Homo sapiens PLXND1 Plexin-D1 (entries 1 to 158 of 317)

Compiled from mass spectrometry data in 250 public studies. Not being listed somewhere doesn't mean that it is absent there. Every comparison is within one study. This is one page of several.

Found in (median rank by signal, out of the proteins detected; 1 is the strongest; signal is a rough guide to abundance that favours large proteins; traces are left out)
- endothelial cells	#160 of 4300 (1 study)
- dermal microvascular endothelial cells	#330 of 6500 (1 study)
- internal thoracic artery endothelial cells	#260 of 3000 (1 study)
- HCCLM3 cells	#650 of 5800 (1 study)
- amniotic fluid	#360 of 1800 (1 study)
- KYSE-270 cells	#910 of 8300 (1 study)
- dermal lymphatic endothelial cells	#830 of 4600 (1 study)
- aortic endothelial cells	#990 of 6100 (2 studies, 440 to 1500)
- A-498 cells	#1100 of 7400 (1 study)
- lung microvascular endothelial cells	#880 of 4600 (1 study)
- liver sinusoidal endothelial cells	#1100 of 6800 (1 study)
- blood outgrowth endothelial cells	#1200 of 8300 (1 study)
- endothelial colony forming cells	#1300 of 8300 (1 study)
- lung endothelial cells	#1300 of 8500 (1 study)
- HUVEC	#1200 of 6300 (6 studies, 810 to 4100)
- COR-L24 cells	#1400 of 8500 (1 study)
- cardiac endothelial cells	#1400 of 8400 (1 study)
- placenta barrier model	#1300 of 7000 (1 study)
- kidney endothelial cells	#1400 of 8500 (1 study)
- umbilical vein endothelial cells	#1200 of 5900 (3 studies, 850 to 1900)
- brain microvascular endothelial cells	#1100 of 4900 (5 studies, 640 to 2100)
- brain endothelial cells	#1500 of 8500 (1 study)
- coronary artery endothelial cells	#940 of 3100 (3 studies, 370 to 1600)
- iPSC-derived endothelial cells	#1400 of 6700 (1 study)
- liver endothelial cells	#1600 of 8400 (1 study)
- Kasumi-1 cells	#1300 of 4500 (1 study)
- pleura	#1400 of 5500 (1 study)
- HFFF-TERT fibroblasts (Homo sapiens with Human betaherpesvirus 5)	#1600 of 6200 (1 study)
- prefrontal cortex	#1900 of 8500 (1 study)
- urine	#890 of 1700 (4 studies, 680 to 1300)
- ARPE-19 cells	#2000 of 8300 (1 study)
- monocyte-derived macrophages	#1600 of 5000 (6 studies, 810 to 4500)
- osteoblasts	#1900 of 7100 (1 study)
- cardiac fibroblasts	#1500 of 3900 (1 study)
- iPSC-derived macrophages	#1800 of 5300 (3 studies, 1600 to 2600)
- bronchoalveolar lavage fluid	#1100 of 2000 (3 studies, 850 to 2600)
- A549-ACE2 cells (Homo sapiens with Severe acute respiratory syndrome-related coronavirus)	#1700 of 4800 (1 study)
- mesangial cells	#2100 of 6800 (1 study)
- astrocytes	#1900 of 5600 (1 study)
- hippocampal graft (Homo sapiens with Mus musculus)	#2300 of 7600 (1 study)
- cortical organoids	#2100 of 6100 (1 study)
- kidney tubular epithelial cells	#2600 of 9200 (1 study)
- brown adipocytes	#1600 of 3100 (1 study)
- skin-derived mast cells	#1800 of 4100 (1 study)
- lentoid bodies	#2700 of 8700 (1 study)
- Huh7 cells (Homo sapiens with SARS coronavirus)	#2300 of 6500 (1 study)
- synovial fibroblasts	#2300 of 6000 (1 study)
- AML cells	#2200 of 5800 (2 studies, 1900 to 2600)
- EA.hy926 cells	#2600 of 7900 (2 studies, 2000 to 3200)
- iPSC-derived astrocytes	#2500 of 6800 (3 studies, 2500 to 3700)
- giant cell tumor of bone cells	#2500 of 7000 (1 study)
- iPSC-derived astrocytes (Homo sapiens with JC polyomavirus)	#2600 of 7600 (1 study)
- HFFF-TERT fibroblasts (Homo sapiens with human cytomegalovirus)	#2300 of 5800 (1 study)
- trophoblast stem cells	#2000 of 4400 (1 study)
- pericytes (Homo sapiens with Human immunodeficiency virus 1 with Severe acute respiratory syndrome coronavirus 2)	#2500 of 6500 (1 study)
- Huh7 cells (Homo sapiens with MERS coronavirus)	#2600 of 6900 (1 study)
- bone marrow mesenchymal progenitor cells	#1900 of 3500 (1 study)
- bone marrow mesenchymal stromal cells	#2200 of 4800 (2 studies, 1800 to 2600)
- astrocytes (Homo sapiens with Human immunodeficiency virus 1 with Severe acute respiratory syndrome coronavirus 2)	#2400 of 5600 (1 study)
- sonicate fluid	#1700 of 2700 (1 study)
- pericytes (Homo sapiens with Severe acute respiratory syndrome coronavirus 2)	#2600 of 6500 (1 study)
- U2OS cells	#2800 of 7700 (4 studies, 1900 to 6800)
- pericytes	#2600 of 6500 (1 study)
- astrocytes (Homo sapiens with Severe acute respiratory syndrome coronavirus 2)	#2400 of 5600 (1 study)
- ECRF24 cells	#1900 of 3300 (1 study)
- skeletal muscle	#2400 of 5100 (1 study)
- pancreatic tumor	#3000 of 7600 (1 study)
- synovial membrane	#2900 of 7000 (1 study)
- carotid atherosclerotic plaque	#2300 of 4400 (1 study)
- TT cells	#3100 of 8100 (1 study)
- Hs 578T cells	#2800 of 5800 (1 study)
- adipose-derived stem cells	#2000 of 3100 (1 study)
- pancreas	#3000 of 6200 (1 study)
- naive pluripotent stem cells	#2500 of 4300 (1 study)
- IMR-90 cells	#3300 of 7500 (1 study)
- nasal mucosa	#2400 of 4000 (1 study)
- mesenchymal stem cells	#3300 of 7500 (1 study)
- granulosa cells	#2600 of 4600 (1 study)
- THP-1 macrophages (Homo sapiens with Vaccinia virus)	#3300 of 7200 (1 study)
- Tig120 fibroblasts	#2300 of 3500 (1 study)
- valve interstitial cells	#3500 of 7600 (1 study)
- iPSC-derived myoblasts	#3000 of 5700 (1 study)
- osteosarcoma cells	#3400 of 7100 (1 study)
- fibroblasts	#3400 of 7000 (2 studies, 2800 to 4000)
- perirhinal cortex	#2900 of 4900 (1 study)
- cerebral cortex	#3200 of 6200 (2 studies, 2400 to 4100)
- bone marrow mesenchymal stem cells	#3400 of 7100 (1 study)
- HFFF2 cells	#3400 of 6700 (1 study)
- hepatic stellate cells	#3300 of 6400 (1 study)
- HFFF-TERT fibroblasts (Homo sapiens with Vaccinia virus)	#3500 of 6900 (2 studies, 3100 to 3900)
- THP-1 cells	#3300 of 6400 (1 study)
- thoracic aorta	#3500 of 6800 (1 study)
- temporal artery	#2700 of 4200 (1 study)
- monocyte-derived mature dendritic cells (Homo sapiens with Human alphaherpesvirus 1)	#2600 of 3900 (1 study)
- white matter	#3500 of 6900 (1 study)
- T-ALL cells	#3700 of 7500 (1 study)
- HFFF-TERT fibroblasts	#3500 of 6900 (2 studies, 3100 to 3900)
- CHME3 cells	#2600 of 3800 (1 study)
- HK-2 cells (Homo sapiens with Severe acute respiratory syndrome coronavirus 2)	#2800 of 4300 (1 study)
- soleus muscle	#3300 of 5800 (1 study)
- right atrium	#3100 of 5200 (1 study)
- THP-1 macrophages	#3300 of 5600 (3 studies, 2900 to 3900)
- U937 cells	#3800 of 7300 (1 study)
- subcutaneous adipose tissue	#3100 of 4800 (2 studies, 2400 to 3800)
- MCF7 cells	#3600 of 6600 (9 studies, middle half 3100 to 4400)
- U251 cells	#3000 of 4500 (2 studies, 2500 to 3500)
- colon	#3100 of 4800 (1 study)
- Huh7 cells	#4000 of 7500 (6 studies, 1900 to 5900)
- skin fibroblasts	#3700 of 6500 (2 studies, 2500 to 5000)
- KBM-7 cells	#4000 of 7500 (1 study)
- Huh7 cells (Homo sapiens with Severe acute respiratory syndrome coronavirus 2)	#4100 of 7600 (1 study)
- fibroblasts (Homo sapiens with Human betaherpesvirus 5)	#3900 of 6900 (1 study)
- dermal fibroblasts	#3600 of 5900 (5 studies, 1600 to 4300)
- MDA-MB-231 cells	#4600 of 9400 (3 studies, 2200 to 6700)
- fibroblasts (Homo sapiens with Murine respirovirus)	#4000 of 7300 (1 study)
- K029A cells	#3800 of 6300 (1 study)
- microglia	#4100 of 7200 (1 study)
- skin	#3500 of 5400 (1 study)
- cultured adipocytes	#3700 of 6000 (1 study)
- VL-17A cells	#3800 of 6100 (1 study)
- SaOS-2 cells	#4100 of 7000 (1 study)
- PANC-1 cells	#4500 of 8400 (1 study)
- A549 cells (Homo sapiens with Influenza A virus)	#4600 of 8600 (1 study)
- temporal cortex	#3700 of 5300 (1 study)
- induced hepatocytes	#3900 of 5900 (1 study)
- HCT116 cells	#4200 of 6700 (1 study)
- lung	#4800 of 8800 (3 studies, 1400 to 5300)
- foreskin fibroblasts	#4400 of 7200 (1 study)
- U-87 MG cells	#4500 of 7400 (1 study)
- 1321N1 cells	#5500 of 11000 (1 study)
- SK-MEL-2 cells	#4300 of 6600 (1 study)
- GAMG cells	#4600 of 7400 (1 study)
- RKO cells	#4600 of 7400 (1 study)
- Merkel cell carcinoma xenograft tumor (Homo sapiens with Mus musculus)	#5600 of 11000 (1 study)
- MV4-11 cells	#4900 of 8100 (2 studies, 3800 to 6000)
- BT-20 cells	#4900 of 8100 (1 study)
- A549 cells	#4800 of 7500 (5 studies, 2200 to 5500)
- HepG2 cells	#5000 of 8000 (6 studies, 3500 to 6100)
- induced pluripotent stem cells	#4900 of 7800 (1 study)
- MIA PaCa-2 cells	#4800 of 7000 (1 study)
- T47D cells	#4700 of 6900 (1 study)
- medulloblastoma	#5200 of 8200 (1 study)
- HMC3 cells	#5200 of 8100 (2 studies, 5100 to 5300)
- medulloblastoma tumor	#5300 of 8300 (1 study)
- HFF-1 cells	#4900 of 7200 (2 studies, 3700 to 6200)
- breast	#5000 of 7300 (1 study)
- induced neurons	#5100 of 7600 (1 study)
- embryoid bodies	#5700 of 9000 (1 study)
- trophectoderm-like cells	#5600 of 8600 (1 study)
- 293T cells (Homo sapiens with Severe acute respiratory syndrome coronavirus 2)	#5300 of 7600 (1 study)
- HT-1080 cells	#6000 of 8900 (1 study)
- ovarian tumor	#6100 of 8900 (1 study)
- embryonic stem cells	#6200 of 9000 (1 study)
- D283 Med cells	#6600 of 9600 (1 study)
- iPSC-derived cardiomyocytes	#7300 of 11000 (1 study)

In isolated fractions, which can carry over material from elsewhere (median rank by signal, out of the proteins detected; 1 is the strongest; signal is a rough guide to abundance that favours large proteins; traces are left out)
- SUP-B15 cells, cell surface	#31 of 2300 (1 study)
- HFFF-TERT fibroblasts, cell surface	#36 of 1900 (2 studies, 29 to 43)
- TOM-1 cells, cell surface	#57 of 2300 (1 study)